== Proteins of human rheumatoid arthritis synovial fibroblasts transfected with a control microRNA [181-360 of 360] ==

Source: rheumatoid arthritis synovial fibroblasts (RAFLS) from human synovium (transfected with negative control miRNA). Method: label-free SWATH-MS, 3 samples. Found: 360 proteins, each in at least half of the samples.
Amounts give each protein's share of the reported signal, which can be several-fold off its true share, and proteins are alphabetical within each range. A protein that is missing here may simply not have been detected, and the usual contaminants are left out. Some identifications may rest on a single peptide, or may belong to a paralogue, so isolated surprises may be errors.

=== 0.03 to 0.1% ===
ACTR2; BLVRB; HMOX1; HNRNPM; SEPTIN11.

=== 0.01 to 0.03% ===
ACADVL; ACLY; AHCY; ALDH9A1; ARCN1; ARHGAP1; C3; C4B.
CAP1; CAV1; CLIC4; CMPK1; COL3A1; COPA; CORO1C; DBI.
DCTN2; DDX6; EHD1; EIF3E; EIF3F; ERP29; F5H423 (ADP-ribosylation factor 3); FASN.
FLNC; G6PD; GNAI3; GPI; HMGB1; HSPA4; HTRA1; IFITM3.
ILF2; IQGAP1; ITGA5; ITGAV; LAP3; LMAN2; LRPAP1; LRRC59.
MAP4; MVP; MX1; NAP1L1; NDRG1; NT5E; OSTF1; PGD.
PGLS; PGM3; PHB2; PLS3; POR; PPP2CB; PRDX4; PRKCSH.
PRSS1; PSMA3; PSMB5; PSMD5; PSMD7; PSME1; RAB4B; RAD23B.
RAN; RCN1; RHOA; RPL27; RPL4; RPN2; RPS20; RRBP1.
SEPTIN7; SERBP1; SERPINE2; SND1; TKT; TMEM33; TPP1; TUBA1C.
TXNRD1; UBE2V1; VDAC1; VDAC2; VKORC1; WARS1; YWHAB.

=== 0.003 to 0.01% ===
AFM; AP2B1; ATP5PB; ATP5PD; B4E1Z4 (C3/C5 convertase); CAMK2D; CAPN1; CARD11; CARHSP1; CAVIN3; CCT7; CRYAB; DARS1; DHX9; DLD; FAM114A1; GARS1; GBE1; GNB2.
H3BNC9 (40S ribosomal protein S17); HLA-A; IFIT1; KIF5B; KPNA5; MAPK1; MAPRE1; MMP14; MYO1C; NARS1; NNT; NOMO1; NONO; OSTC; P4HA1; PDIA4; PRDX6; PROS1; PRPS2.
PSMA8; PSMB8; PSMC6; PTGIS; QDPR; RAB21; RPL9; RPS12; SEC23A; SERPINF1; SFRP1; SNRPD2; SNX1; SPTBN1; STIP1; TALDO1; TFG; TMSB10; TPT1.
UBE2L3; VARS1; VASP; VDAC3; WDR1.

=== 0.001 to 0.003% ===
ATIC; BAG3; CAPN2; CYCS; DUSP3; ELN; EPRS1; FKBP3; HARS2; HSD17B12; IFIT2; LASP1; MYDGF; ORM2; PGLYRP2; PSMC4; PUS7; RPS19; RPS5; SLC25A3; SPTAN1; TM9SF2; ZNF606.

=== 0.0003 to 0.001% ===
COPB2; MT2A.

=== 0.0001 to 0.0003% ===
ORM1.